Mib1 (E3 ubiquitin-protein ligase MIB1) in Rattus norvegicus

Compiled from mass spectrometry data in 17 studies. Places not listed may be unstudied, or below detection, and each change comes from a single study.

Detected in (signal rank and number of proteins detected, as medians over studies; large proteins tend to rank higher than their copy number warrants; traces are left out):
• spinal cord  rank 1900 of 6700 (2 studies, 1500 to 2300)
• heart primordium  rank 2600 of 7200 (1 study)
• primitive heart tube  rank 2700 of 7100 (1 study)
• INS-1E cells  rank 3600 of 10000 (1 study)
• hippocampus  rank 3400 of 8000 (3 studies, 2500 to 4900)
• liver  rank 2600 of 4600 (3 studies, 2400 to 3000)
• heart  rank 3600 of 6700 (1 study)
• medial prefrontal cortex  rank 3100 of 4500 (1 study)
• neurointermediate lobe of pituitary  rank 4500 of 7400 (2 studies, 3900 to 5200)
• bone marrow mesenchymal stromal cells  rank 4600 of 7300 (1 study)
• frontal cortex  rank 4400 of 6700 (1 study)

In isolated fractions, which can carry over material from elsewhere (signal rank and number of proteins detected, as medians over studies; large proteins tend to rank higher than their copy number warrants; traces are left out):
• INS-1E cells, cytoplasm  rank 1900 of 6800 (1 study)
• INS-1E cells, nucleus  rank 2600 of 9300 (1 study)

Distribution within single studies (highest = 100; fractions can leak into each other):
• fractions of INS-1E cells: cytoplasm 100, nucleus 72, whole 40, membranes 14

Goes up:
• 3 days of differentiation vs undifferentiated myoblasts [membrane-enriched fraction of rat L6 myoblast cell line differentiated into myotubes]: 1.4× (n=3)
• 7-day myotubes vs undifferentiated myoblasts [membrane-enriched fraction of rat L6 myoblast cell line differentiated into myotubes]: 1.6× (n=3)

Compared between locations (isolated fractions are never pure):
• cytoplasm vs total lysate [Rattus norvegicus INS-1E cells]: 1.8× higher (n=3)
• membrane fraction vs total lysate [Rattus norvegicus INS-1E cells]: 3.6× lower (n=3)
• nucleus vs total lysate [Rattus norvegicus INS-1E cells]: 1.6× higher (n=3)